EXPB1 Expansin-B1 in Arabidopsis thaliana

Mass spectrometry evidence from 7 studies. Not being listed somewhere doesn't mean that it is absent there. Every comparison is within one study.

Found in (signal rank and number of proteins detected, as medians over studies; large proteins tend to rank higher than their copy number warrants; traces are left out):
  seed | rank 3900 of 7800 (1 study)
  seedling | rank 3300 of 5000 (1 study)
  root | rank 4500 of 7800 (2 studies, 4400 to 4700)
  whole plant | rank 5900 of 10000 (1 study)

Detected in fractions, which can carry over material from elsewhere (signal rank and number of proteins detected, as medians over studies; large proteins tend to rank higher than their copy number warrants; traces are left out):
  seed, polysomes | rank 950 of 6400 (1 study)
  seed, monosomes | rank 1400 of 5900 (1 study)

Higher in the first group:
  apoplastic cell wall-associated proteins extracted with CaCl2 from rosettes of Arabidopsis thaliana accession Col-0; cold acclimation vs non-acclimated: 1.6-fold (n=4)

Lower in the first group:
  seeds of Arabidopsis thaliana accession Col-0; imbibed (48 h) vs after-ripened seeds, monosomal fraction: 4.8-fold (n=3)
  seeds of Arabidopsis thaliana accession Cvi-0; imbibed (48 h) vs after-ripened seeds, monosomal fraction: 2.6-fold (n=3)
  whole seedlings of Arabidopsis thaliana Col-0 grown 3 days in the dark; 24 h white light vs 0 h (etiolated): 2.6-fold (n=3)
  whole seedlings of Arabidopsis thaliana Col-0 grown 3 days in the dark; 72 h white light vs 0 h (etiolated): 3-fold (n=3)
  whole seedlings of Arabidopsis thaliana Col-0 grown 3 days in the dark; 96 h white light vs 0 h (etiolated): 3.4-fold (n=3)